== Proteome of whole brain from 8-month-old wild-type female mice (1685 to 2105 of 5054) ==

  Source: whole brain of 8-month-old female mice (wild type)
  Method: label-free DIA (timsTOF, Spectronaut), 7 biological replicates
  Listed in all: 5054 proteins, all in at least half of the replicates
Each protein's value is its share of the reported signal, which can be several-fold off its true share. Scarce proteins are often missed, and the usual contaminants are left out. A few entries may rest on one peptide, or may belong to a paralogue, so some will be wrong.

gene_name	accession	name	share (ppm)
Cttnbp2	B9EJA2	Cortactin-binding protein 2	73
Plcd1	Q8R3B1	1-phosphatidylinositol 4,5-bisphosphate phosphodiesterase delta-1	73
Timm8a1	Q9WVA2	Mitochondrial import inner membrane translocase subunit Tim8 A	73
Acad8	Q9D7B6	Isobutyryl-CoA dehydrogenase, mitochondrial	73
Thnsl1	Q8BH55	Threonine synthase-like 1	73
Qki	Q9QYS9	KH domain-containing RNA-binding protein QKI	73
Sh3glb1	Q9JK48	Endophilin-B1	73
Ube2k	P61087	Ubiquitin-conjugating enzyme E2 K	73
Rab4a	P56371	Ras-related protein Rab-4A	72
Ablim1	Q8K4G5	Actin-binding LIM protein 1	72
Set	Q9EQU5	Protein SET	72
Plaa	P27612	Phospholipase A-2-activating protein	72
Ralgapb	F8WHN4	Ral GTPase-activating protein subunit beta	72
Oplah	Q8K010	5-oxoprolinase	72
Anxa3	O35639	Annexin A3	72
Snrpd2	P62317	Small nuclear ribonucleoprotein Sm D2	72
Lman2	Q9DBH5	Vesicular integral-membrane protein VIP36	72
Carmil2	S0DHL8	Capping protein, Arp2/3 and myosin-I linker protein 2	72
Rpl17	Q9CPR4	Large ribosomal subunit protein uL22	72
Shroom2	A2ALU4	Protein Shroom2	72
Gsk3a	Q2NL51	Glycogen synthase kinase-3 alpha	72
Pfdn2	O70591	Prefoldin subunit 2	72
Cyb5r1	Q9DB73	NADH-cytochrome b5 reductase 1	72
Gatd1	Q8BFQ8	Glutamine amidotransferase-like class 1 domain-containing protein 1	72
Txndc17	Q9CQM5	Thioredoxin domain-containing protein 17	72
Rpl5	P47962	Large ribosomal subunit protein uL18	72
Usp4	P35123	Ubiquitin carboxyl-terminal hydrolase 4	72
Syt12	Q920N7	Synaptotagmin-12	72
Rbbp9	O88851	Serine hydrolase RBBP9	71
Tmem33	Q9CR67	Transmembrane protein 33	71
Pnp	P23492	Purine nucleoside phosphorylase	71
Ecpas	Q6PDI5	Proteasome adapter and scaffold protein ECM29	71
Tubb1	A2AQ07	Tubulin beta-1 chain	71
Nlgn3	Q8BYM5	Neuroligin-3	71
Magi2	Q9WVQ1	Membrane-associated guanylate kinase, WW and PDZ domain-containing protein 2	71
Ubqln2	Q9QZM0	Ubiquilin-2	71
Nutf2	P61971	Nuclear transport factor 2	71
Mecp2	D3Z7U4	Methyl-CpG-binding protein 2	71
Scrn3	Q3TMH2	Secernin-3	71
Actr10	Q9QZB7	Actin-related protein 10	71
Blvrb	Q923D2	Flavin reductase (NADPH)	71
Pip4k2b	Q80XI4	Phosphatidylinositol 5-phosphate 4-kinase type-2 beta	71
Cox7c	P17665	Cytochrome c oxidase subunit 7C, mitochondrial	71
Osbpl8	B9EJ86	Oxysterol-binding protein-related protein 8	71
Eml1	Q05BC3	Echinoderm microtubule-associated protein-like 1	71
Psmd7	P26516	26S proteasome non-ATPase regulatory subunit 7	71
Eif2s1	Q6ZWX6	Eukaryotic translation initiation factor 2 subunit 1	71
Rnf214	Q8BFU3	RING finger protein 214	70
Gas7	F6QB26	Growth arrest-specific protein 7	70
Srrm2	Q8BTI8	Serine/arginine repetitive matrix protein 2	70
Slc25a1	Q8JZU2	Tricarboxylate transport protein, mitochondrial	70
Camkk1	Q8VBY2	Calcium/calmodulin-dependent protein kinase kinase 1	70
Zc2hc1a	Q8BJH1	Zinc finger C2HC domain-containing protein 1A	70
C3	P01027	Complement C3	70
Gpr37l1	Q99JG2	G-protein coupled receptor 37-like 1	70
Apex1	P28352	DNA repair nuclease/redox regulator APEX1	70
Mpi	Q924M7	Mannose-6-phosphate isomerase	70
Grm5	Q3UVX5	Metabotropic glutamate receptor 5	70
Exog	Q8C163	Nuclease EXOG, mitochondrial	70
Fsd1	Q7TPM6	Fibronectin type III and SPRY domain-containing protein 1	70
Tinagl1	Q99JR5	Tubulointerstitial nephritis antigen-like	70
Dagla	Q6WQJ1	Diacylglycerol lipase-alpha	70
Sec23ip	G3X928	SEC23-interacting protein	70
Ppp6r2	Q8R3Q2	Serine/threonine-protein phosphatase 6 regulatory subunit 2	70
Celf2	V9GX43	CUGBP Elav-like family member 2	70
Apoa4	P06728	Apolipoprotein A-IV	70
Arsb	P50429	Arylsulfatase B	69
Glg1	Q61543	Golgi apparatus protein 1	69
Necab2	Q91ZP9	N-terminal EF-hand calcium-binding protein 2	69
Nudt21	Q9CQF3	Cleavage and polyadenylation specificity factor subunit 5	69
Purg	Q8R4E6	Purine-rich element-binding protein gamma	69
Inpp5a	Q7TNC9	Inositol polyphosphate-5-phosphatase A	69
Gucy1a2	F8VQK3	Guanylate cyclase	69
Cul2	Q9D4H8	Cullin-2	69
Eloc	P83940	Elongin-C	69
Twf2	Q9Z0P5	Twinfilin-2	69
Mblac2	Q8BL86	Acyl-coenzyme A thioesterase MBLAC2	68
Cops8	Q8VBV7	COP9 signalosome complex subunit 8	68
Clstn1	Q9EPL2	Calsyntenin-1	68
Epn2	Q8CHU3	Epsin-2	68
Eif4h	Q9WUK2	Eukaryotic translation initiation factor 4H	68
Plxnb2	B2RXS4	Plexin-B2	68
Nomo1	Q6GQT9	BOS complex subunit NOMO1	68
Camk4	Q8BGR3	Calcium/calmodulin-dependent protein kinase IV	68
Mtdh	Q80WJ7	Protein LYRIC	68
Sarm1	Q6PDS3	NAD(+) hydrolase SARM1	68
Ptprn2	P80560	Receptor-type tyrosine-protein phosphatase N2	68
Bpgm	P15327	Bisphosphoglycerate mutase	68
Cyria	Q8BHZ0	CYFIP-related Rac1 interactor A	68
Stxbp3	Q60770	Syntaxin-binding protein 3	68
Crat	P47934	Carnitine O-acetyltransferase	67
Tsn	Q62348	Translin	67
Lcmt1	A0A0U1RNF2	Leucine carboxyl methyltransferase 1	67
Drg2	Q9QXB9	Developmentally-regulated GTP-binding protein 2	67
Rpl11	Q9CXW4	Large ribosomal subunit protein uL5	67
Acsl3	Q9CZW4	Fatty acid CoA ligase Acsl3	67
Cab39	Q06138	Calcium-binding protein 39	67
Rpl9	P51410	Large ribosomal subunit protein uL6	67
Stambp	Q9CQ26	STAM-binding protein	67
Rabl6	Q5U3K5	Rab-like protein 6	67
Gdpd1	Q9CRY7	Lysophospholipase D GDPD1	67
Astn1	Q61137	Astrotactin-1	67
Nup93	Q8BJ71	Nuclear pore complex protein Nup93	66
Irgq	Q8VIM9	Immunity-related GTPase family Q protein	66
Asap2	Q7SIG6	Arf-GAP with SH3 domain, ANK repeat and PH domain-containing protein 2	66
Ccdc22	Q9JIG7	Coiled-coil domain-containing protein 22	66
Hsd17b8	P50171	(3R)-3-hydroxyacyl-CoA dehydrogenase	66
Fgb	Q8K0E8	Fibrinogen beta chain	66
Mff	Q6PCP5	Mitochondrial fission factor	66
Gabbr1	Q9WV18	Gamma-aminobutyric acid type B receptor subunit 1	66
Cacybp	Q9CXW3	Calcyclin-binding protein	66
Nedd4l	A0A494B953	HECT-type E3 ubiquitin transferase	66
Rpl27	P61358	Large ribosomal subunit protein eL27	66
Rangap1	P46061	Ran GTPase-activating protein 1	66
Edc4	G5E896	Enhancer of mRNA-decapping protein 4	66
Lcp1	Q61233	Plastin-2	66
Cad	B2RQC6	Multifunctional protein CAD	66
Pcyt2	A2ABY3	Ethanolamine-phosphate cytidylyltransferase	66
Nup54	Q8BTS4	Nuclear pore complex protein Nup54	65
Sort1	Q6PHU5	Sortilin	65
Slk	O54988	STE20-like serine/threonine-protein kinase	65
Spag9	Q58A65	C-Jun-amino-terminal kinase-interacting protein 4	65
Aplp1	Q03157	Amyloid beta precursor like protein 1	65
Gpt	Q8QZR5	Alanine aminotransferase 1	65
Nedd8	P29595	Ubiquitin-like protein NEDD8	65
Sh3gl1	Q62419	Endophilin-A2	65
Pfdn6	Q03958	Prefoldin subunit 6	65
Akr1b10	G5E895	Aldo-keto reductase family 1, member B10 (aldose reductase)	65
Washc4	Q3UMB9	WASH complex subunit 4	65
Slc25a25	A2ASZ8	Mitochondrial adenyl nucleotide antiporter SLC25A25	65
Them4	Q3UUI3	Acyl-coenzyme A thioesterase THEM4	65
Paip1	F6Y616	Polyadenylate-binding protein-interacting protein 1	65
Psph	Q99LS3	Phosphoserine phosphatase	65
Psma3	O70435	Proteasome subunit alpha type-3	65
Pef1	Q8BFY6	Peflin	65
Rpl36	P47964	Large ribosomal subunit protein eL36	65
Fxr1	Q61584	RNA-binding protein FXR1	65
Uap1l1	Q3TW96	UDP-N-acetylhexosamine pyrophosphorylase-like protein 1	64
Timm10	P62073	Mitochondrial import inner membrane translocase subunit Tim10	64
Gabrb2	P63137	Gamma-aminobutyric acid receptor subunit beta-2	64
Fbxl16	A2RT62	F-box/LRR-repeat protein 16	64
Synrg	Q5SV85	Synergin gamma	64
Rps10	P63325	Small ribosomal subunit protein eS10	64
Oxsr1	Q6P9R2	Serine/threonine-protein kinase OSR1	64
Rptor	Q8K4Q0	Regulatory-associated protein of mTOR	64
Eif4e	P63073	Eukaryotic translation initiation factor 4E	64
Hsd17b12	O70503	Very-long-chain 3-oxoacyl-CoA reductase	64
Bag5	Q8CI32	BAG family molecular chaperone regulator 5	64
Itgav	P43406	Integrin alpha-V	64
Abcb8	Q9CXJ4	Mitochondrial potassium channel ATP-binding subunit	64
Vac14	Q80WQ2	Protein VAC14 homolog	64
Arcn1	Q5XJY5	Coatomer subunit delta	64
Me2	Q99KE1	NAD-dependent malic enzyme, mitochondrial	63
Nit2	Q9JHW2	Omega-amidase NIT2	63
Pnpo	Q91XF0	Pyridoxine-5'-phosphate oxidase	63
Tuba8	Q9JJZ2	Tubulin alpha-8 chain	63
Ube3a	O08759	Ubiquitin-protein ligase E3A	63
Atg3	Q9CPX6	Ubiquitin-like-conjugating enzyme ATG3	63
Slc25a46	Q9CQS4	Mitochondrial outer membrane protein SLC25A46	63
Fabp7	P51880	Fatty acid-binding protein, brain	63
Gclm	O09172	Glutamate--cysteine ligase regulatory subunit	63
Ccdc177	Q3UHB8	Coiled-coil domain-containing protein 177	63
Faah	O08914	Fatty-acid amide hydrolase 1	63
Itgb1	P09055	Integrin beta-1	63
Rpl24	Q8BP67	Large ribosomal subunit protein eL24	63
Mecr	Q9DCS3	Enoyl-[acyl-carrier-protein] reductase, mitochondrial	63
Sdr39u1	Q5M8N4	Epimerase family protein SDR39U1	63
Cadps2	Q8BYR5	Calcium-dependent secretion activator 2	63
Exoc2	Q9D4H1	Exocyst complex component 2	63
Specc1	Q5SXY1	Cytospin-B	63
Rps21	Q9CQR2	Small ribosomal subunit protein eS21	63
Erlin2	Q8BFZ9	Erlin-2	63
Plcg1	Q62077	1-phosphatidylinositol 4,5-bisphosphate phosphodiesterase gamma-1	62
Mras	O08989	Ras-related protein M-Ras	62
Cavin1	O54724	Caveolae-associated protein 1	62
Cacnb4	Q8R0S4	Voltage-dependent L-type calcium channel subunit beta-4	62
Dnajc13	D4AFX7	DnaJ heat shock protein family (Hsp40) member C13	62
Abcd2	Q61285	ATP-binding cassette sub-family D member 2	62
Snph	Q80U23	Syntaphilin	62
Supt5h	O55201	Transcription elongation factor SPT5	62
Wnk1	P83741	Serine/threonine-protein kinase WNK1	62
Cntfr	O88507	Ciliary neurotrophic factor receptor subunit alpha	62
Prodh	Q9WU79	Proline dehydrogenase 1, mitochondrial	62
Dhx30	Q99PU8	ATP-dependent RNA helicase DHX30	62
Snx6	Q6P8X1	Sorting nexin-6	61
Myg1	Q9JK81	MYG1 exonuclease	61
Adsl	P54822	Adenylosuccinate lyase	61
Tmed9	Q99KF1	Transmembrane emp24 domain-containing protein 9	61
Dync1i2	Q3TPJ8	Cytoplasmic dynein 1 intermediate chain 2	61
Fam136a	Q9CR98	Protein FAM136A	61
Tubg2	Q8VCK3	Tubulin gamma-2 chain	61
Fnbp1	Q80TY0	Formin-binding protein 1	61
Vps4a	Q8VEJ9	Vacuolar protein sorting-associated protein 4A	61
Pgrmc2	Q80UU9	Membrane-associated progesterone receptor component 2	61
Rbm39	Q8VH51	RNA-binding protein 39	61
Rasgrf1	P27671	Ras-specific guanine nucleotide-releasing factor 1	61
Capn5	O08688	Calpain-5	61
Sacs	Q9JLC8	Sacsin	61
Cenpv	Q9CXS4	Centromere protein V	61
Ocrl	Q6NVF0	Inositol polyphosphate 5-phosphatase OCRL	61
Sarnp	Q9D1J3	SAP domain-containing ribonucleoprotein	61
Cops7a	Q9CZ04	COP9 signalosome complex subunit 7a	61
Arhgap5	P97393	Rho GTPase-activating protein 5	61
Gucy1a1	Q9ERL9	Guanylate cyclase soluble subunit alpha-1	61
Tsg101	Q61187	Tumor susceptibility gene 101 protein	61
Bles03	Q8VD62	UPF0696 protein C11orf68 homolog	61
Atp6v1g2	Q9WTT4	V-type proton ATPase subunit G 2	60
Mink1	Q9JM52	Misshapen-like kinase 1	60
Emc1	Q8C7X2	ER membrane protein complex subunit 1	60
Rpl8	P62918	Large ribosomal subunit protein uL2	60
Aip	O08915	AH receptor-interacting protein	60
Vcam1	P29533	Vascular cell adhesion protein 1	60
Usp24	B1AY13	Ubiquitin carboxyl-terminal hydrolase 24	60
Acyp2	P56375	Acylphosphatase-2	60
Anxa11	P97384	Annexin A11	60
Smarcc2	Q3UID0	SWI/SNF complex subunit SMARCC2	60
Tagln	P37804	Transgelin	60
Nt5c3a	Q9D020	Cytosolic 5'-nucleotidase 3A	60
Sh3bgrl3	Q91VW3	SH3 domain-binding glutamic acid-rich-like protein 3	60
Abce1	P61222	ATP-binding cassette sub-family E member 1	60
Mtmr9	Q9Z2D0	Myotubularin-related protein 9	60
Cryl1	Q99KP3	Lambda-crystallin homolog	60
Ppm1f	Q8CGA0	Protein phosphatase 1F	60
Grm1	P97772	Metabotropic glutamate receptor 1	60
Uba3	Q8C878	NEDD8-activating enzyme E1 catalytic subunit	60
Erp44	Q9D1Q6	Endoplasmic reticulum resident protein 44	60
Gtf2i	Q9ESZ8	General transcription factor II-I	60
Kcnc3	Q63959	Voltage-gated potassium channel KCNC3	60
Ankfy1	Q810B6	Rabankyrin-5	59
Hyi	Q8R1F5	Putative hydroxypyruvate isomerase	59
Ankrd29	D3YTU5	Ankyrin repeat domain 29	59
Stim1	P70302	Stromal interaction molecule 1	59
Pik3r4	Q8VD65	Phosphoinositide 3-kinase regulatory subunit 4	59
Trappc8	A0A286YCX6	Trafficking protein particle complex 8	59
Bckdha	Q3U3J1	2-oxoisovalerate dehydrogenase subunit alpha	59
Rimbp2	Q80U40	RIMS-binding protein 2	59
Brsk1	Q5RJI5	Serine/threonine-protein kinase BRSK1	59
Macrod1	Q922B1	ADP-ribose glycohydrolase MACROD1	59
Man2c1	Q91W89	Alpha-mannosidase 2C1	59
Pycr3	Q9DCC4	Pyrroline-5-carboxylate reductase 3	59
Map7d2	A2AG50	MAP7 domain-containing protein 2	59
Prxl2b	Q9DB60	Prostamide/prostaglandin F synthase	59
Rab22a	P35285	Ras-related protein Rab-22A	59
Bcam	Q9R069	Basal cell adhesion molecule	59
Hcfc1	Q61191	Host cell factor 1	59
Atp9a	O70228	Probable phospholipid-transporting ATPase IIA	59
Sh3kbp1	Q8R550	SH3 domain-containing kinase-binding protein 1	59
Cyb5a	P56395	Cytochrome b5	59
Ube3c	Q80U95	Ubiquitin-protein ligase E3C	59
Sgtb	Q8VD33	Small glutamine-rich tetratricopeptide repeat-containing protein beta	59
Cpne4	Q8BLR2	Copine-4	59
Arf5	P84084	ADP-ribosylation factor 5	59
Slc27a1	Q60714	Long-chain fatty acid transport protein 1	59
Abcb1a	P21447	ATP-dependent translocase ABCB1	59
Fdxr	Q61578	NADPH:adrenodoxin oxidoreductase, mitochondrial	59
Atxn2	O70305	Ataxin-2	59
Agpat3	Q9D517	1-acyl-sn-glycerol-3-phosphate acyltransferase gamma	59
Cc2d1a	Q8K1A6	Coiled-coil and C2 domain-containing protein 1A	59
Agap3	Q8VHH5	Arf-GAP with GTPase, ANK repeat and PH domain-containing protein 3	59
Itpa	Q9D892	Inosine triphosphate pyrophosphatase	59
Cspg5	Q71M36	Chondroitin sulfate proteoglycan 5	59
Acss2	Q9QXG4	Acetyl-coenzyme A synthetase, cytoplasmic	58
Mpdz	Q8VBX6	Multiple PDZ domain protein	58
Dhodh	O35435	Dihydroorotate dehydrogenase (quinone), mitochondrial	58
Rsu1	Q01730	Ras suppressor protein 1	58
Clmn	Q8C5W0	Calmin	58
Rrbp1	Q99PL5	Ribosome-binding protein 1	58
Sf3a1	Q8K4Z5	Splicing factor 3A subunit 1	58
Fn3krp	Q8K274	Ketosamine-3-kinase	58
Asl	Q91YI0	Argininosuccinate lyase	58
Fis1	Q9CQ92	Mitochondrial fission 1 protein	58
Vamp1	Q62442	Vesicle-associated membrane protein 1	58
Gria3	Q9Z2W9	Glutamate receptor 3	58
Ado	Q6PDY2	2-aminoethanethiol dioxygenase	58
Map1lc3a	Q91VR7	Microtubule-associated protein 1 light chain 3 alpha	58
Ndufa11	Q9D8B4	NADH dehydrogenase [ubiquinone] 1 alpha subcomplex subunit 11	58
Tcea1	P10711	Transcription elongation factor A protein 1	58
Plcl2	Q8K394	Inactive phospholipase C-like protein 2	58
Nae1	Q8VBW6	NEDD8-activating enzyme E1 regulatory subunit	58
Eif1	P48024	Eukaryotic translation initiation factor 1	58
Vps13a	Q5H8C4	Intermembrane lipid transfer protein VPS13A	58
Jam3	Q9D8B7	Junctional adhesion molecule C	58
Pdpr	Q7TSQ8	Pyruvate dehydrogenase phosphatase regulatory subunit, mitochondrial	58
Mical3	Q8CJ19	[F-actin]-monooxygenase MICAL3	57
Slc38a3	Q9DCP2	Sodium-coupled neutral amino acid transporter 3	57
Bclaf1	Q8K019	Bcl-2-associated transcription factor 1	57
Mon2	Q80TL7	Protein MON2 homolog	57
Spta1	P08032	Spectrin alpha chain, erythrocytic 1	57
Vgf	Q0VGU4	Neurosecretory protein VGF	57
Sf1	Q64213	Splicing factor 1	57
Plin3	Q9DBG5	Perilipin-3	57
Banf1	O54962	Barrier-to-autointegration factor	57
Cacna1e	Q61290	Voltage-dependent R-type calcium channel subunit alpha-1E	57
Rab35	Q6PHN9	Ras-related protein Rab-35	57
Hap1	O35668	Huntingtin-associated protein 1	57
Nid2	O88322	Nidogen-2	57
Agfg1	Q8K2K6	Arf-GAP domain and FG repeat-containing protein 1	57
Fhl1	P97447	Four and a half LIM domains protein 1	57
Vps50	Q8CI71	Syndetin	57
S100a13	P97352	Protein S100-A13	57
Cnpy2	Q9QXT0	Protein canopy homolog 2	56
Snx5	Q9D8U8	Sorting nexin-5	56
Rpl10	Q6ZWV3	Large ribosomal subunit protein uL16	56
Nisch	Q80TM9	Nischarin	56
Nol3	Q9D1X0	Nucleolar protein 3	56
Nadk2	Q8C5H8	NAD kinase 2, mitochondrial	56
Ipo4	Q8VI75	Importin-4	56
Arhgap44	Q5SSM3	Rho GTPase-activating protein 44	56
Cdc42ep4	Q9JM96	Cdc42 effector protein 4	56
Dgkz	A2AHJ7	Diacylglycerol kinase	56
Nup155	Q99P88	Nuclear pore complex protein Nup155	56
Abracl	Q4KML4	Costars family protein ABRACL	56
Dab2ip	Q3UHC7	Disabled homolog 2-interacting protein	56
Elp1	Q7TT37	Elongator complex protein 1	56
Sec13	Q9D1M0	Protein SEC13 homolog	56
Wasf3	Q8VHI6	Actin-binding protein WASF3	56
Zfyve1	Q810J8	Zinc finger FYVE domain-containing protein 1	56
Arpp19	P56212	cAMP-regulated phosphoprotein 19	56
Kpna1	Q60960	Importin subunit alpha-5	56
Prkaca	P05132	cAMP-dependent protein kinase catalytic subunit alpha	56
Rufy2	Q8R4C2	RUN and FYVE domain-containing protein 2	56
Ahi1	Q8K3E5	Jouberin	56
Ndufa6	Q9CQZ5	NADH dehydrogenase [ubiquinone] 1 alpha subcomplex subunit 6	55
Pfdn5	Q9WU28	Prefoldin subunit 5	55
Olfm1	O88998	Noelin	55
Cdh13	Q9WTR5	Cadherin-13	55
Puf60	Q3UEB3	Poly(U)-binding-splicing factor PUF60	55
Macroh2a2	Q8CCK0	Core histone macro-H2A.2	55
Cds2	Q99L43	Phosphatidate cytidylyltransferase 2	55
Impact	O55091	Protein IMPACT	55
Exoc6b	A6H5Z3	Exocyst complex component 6B	55
Tsfm	Q9CZR8	Elongation factor Ts, mitochondrial	55
Psmb7	P70195	Proteasome subunit beta type-7	55
Vps33a	Q9D2N9	Vacuolar protein sorting-associated protein 33A	55
Isoc2a	P85094	Isochorismatase domain-containing protein 2A	55
Tpm4	Q6IRU2	Tropomyosin alpha-4 chain	55
Trim32	Q8CH72	E3 ubiquitin-protein ligase TRIM32	55
Vps33b	P59016	Vacuolar protein sorting-associated protein 33B	55
Vps53	Q8CCB4	Vacuolar protein sorting-associated protein 53 homolog	55
Mpc2	Q9D023	Mitochondrial pyruvate carrier 2	55
Prex1	Q69ZK0	Phosphatidylinositol 3,4,5-trisphosphate-dependent Rac exchanger 1 protein	55
Katnal1	Q8K0T4	Katanin p60 ATPase-containing subunit A-like 1	55
Braf	P28028	Serine/threonine-protein kinase B-raf	55
Dip2c	B2RQ71	Dip2c protein	55
Bcs1l	Q9CZP5	Mitochondrial chaperone BCS1	55
Psmd8	Q9CX56	26S proteasome non-ATPase regulatory subunit 8	55
Ufd1	P70362	Ubiquitin recognition factor in ER-associated degradation protein 1	55
Kcna4	Q61423	Potassium voltage-gated channel subfamily A member 4	55
Tars3	Q8BLY2	Threonine--tRNA ligase 2, cytoplasmic	54
Exoc1	Q6P1Y9	Exocyst complex component 1	54
Rpl38	Q9JJI8	Large ribosomal subunit protein eL38	54
Eif4a1	P60843	Eukaryotic initiation factor 4A-I	54
Entpd2	O55026	Ectonucleoside triphosphate diphosphohydrolase 2	54
Tbc1d17	Q8BYH7	TBC1 domain family member 17	54
Eci2	Q9WUR2	Enoyl-CoA delta isomerase 2	54
Rnmt	Q9D0L8	mRNA cap guanine-N(7) methyltransferase	54
Vti1b	O88384	Vesicle transport through interaction with t-SNAREs homolog 1B	54
Sae1	Q9R1T2	SUMO-activating enzyme subunit 1	54
Rasgrf2	P70392	Ras-specific guanine nucleotide-releasing factor 2	54
Fam120c	Q8C3F2	Constitutive coactivator of PPAR-gamma-like protein 2	54
Ppif	Q99KR7	Peptidyl-prolyl cis-trans isomerase F, mitochondrial	54
Dnaja3	Q99M87	DnaJ homolog subfamily A member 3, mitochondrial	54
Dazap1	Q9JII5	DAZ-associated protein 1	54
Sgsm1	B2RQR5	Small G protein signaling modulator 1	54
Flii	Q9JJ28	Protein flightless-1 homolog	54
Ppp1r21	Q3TDD9	Protein phosphatase 1 regulatory subunit 21	54
Vta1	Q9CR26	Vacuolar protein sorting-associated protein VTA1 homolog	54
Pak2	Q8CIN4	Serine/threonine-protein kinase PAK 2	54
Ubl4a	P21126	Ubiquitin-like protein 4A	54
Prmt5	Q8CIG8	Protein arginine N-methyltransferase 5	54
Ttll12	Q3UDE2	Tubulin--tyrosine ligase-like protein 12	54
Clvs1	Q9D4C9	Clavesin-1	54
Cyld	Q80TQ2	Ubiquitin carboxyl-terminal hydrolase CYLD	53
Larp1	Q6ZQ58	La-related protein 1	53
Rpl13a	P19253	Large ribosomal subunit protein uL13	53
Srrt	Q99MR6	Serrate RNA effector molecule homolog	53
Timm50	Q9D880	Mitochondrial import inner membrane translocase subunit TIM50	53
Scn2b	Q56A07	Sodium channel regulatory subunit beta-2	53
Mtmr2	Q9Z2D1	Phosphatidylinositol-3,5-bisphosphate 3-phosphatase MTMR2	53
Acss1	Q99NB1	Acetyl-coenzyme A synthetase 2-like, mitochondrial	53
Ptpn5	P54830	Tyrosine-protein phosphatase non-receptor type 5	53
Inf2	E9QLA5	Inverted formin-2	53
Cstb	Q62426	Cystatin-B	53
Mettl26	Q9DCS2	Methyltransferase-like 26	53
Scp2	P32020	Sterol carrier protein 2	53
Diaph1	O08808	Protein diaphanous homolog 1	53
Snx30	Q8CE50	Sorting nexin-30	53
Nif3l1	Q9EQ80	NIF3-like protein 1	53
Pnmal2	G3X9N3	PNMA-like 2	53
Them6	Q80ZW2	Protein THEM6	53
Rcc1	Q8VE37	Regulator of chromosome condensation	52
Kpna3	O35344	Importin subunit alpha-4	52
Trappc9	Q3U0M1	Trafficking protein particle complex subunit 9	52
Gm43738	A0A0G2JEA5	Predicted gene 43738	52
Plch2	F7C3A0	Phosphoinositide phospholipase C	52
Nln	Q91YP2	Neurolysin, mitochondrial	52
Exoc3	Q6KAR6	Exocyst complex component 3	52
Ubqln1	Q8R317	Ubiquilin-1	52
Stxbp6	Q3TYA4	Syntaxin-binding protein 6	52
Cpm	Q80V42	Carboxypeptidase M	52
Faf2	Q3TDN2	FAS-associated factor 2	52
Map2k6	P70236	Dual specificity mitogen-activated protein kinase kinase 6	52
Hdgfl3	Q9JMG7	Hepatoma-derived growth factor-related protein 3	52
Cspg4	Q8VHY0	Chondroitin sulfate proteoglycan 4	52
Memo1	Q91VH6	Protein MEMO1	52
Uba5	Q8VE47	Ubiquitin-like modifier-activating enzyme 5	52
Armc10	Q9D0L7	Armadillo repeat-containing protein 10	52
Ttn	A2ASS6	Titin	52
Elavl3	Q60900	ELAV-like protein 3	52
Traf3	Q60803	TNF receptor-associated factor 3	52
Psmb3	Q9R1P1	Proteasome subunit beta type-3	52
Fry	E9Q8I9	Protein furry homolog	52
Il1rapl1	B1ASU0	Interleukin-1 receptor accessory protein-like 1	52
Snu13	Q9D0T1	NHP2-like protein 1	52
Capza1	P47753	F-actin-capping protein subunit alpha-1	52
Cnn3	Q9DAW9	Calponin-3	52
Apmap	Q9D7N9	Adipocyte plasma membrane-associated protein	52
Galk1	Q9R0N0	Galactokinase	52
Lrba	A0A0A6YXL6	Lipopolysaccharide-responsive and beige-like anchor protein	51
Csnk2b	P67871	Casein kinase II subunit beta	51
Tp53rkb	Q99PW4	EKC/KEOPS complex subunit Tp53rkb	51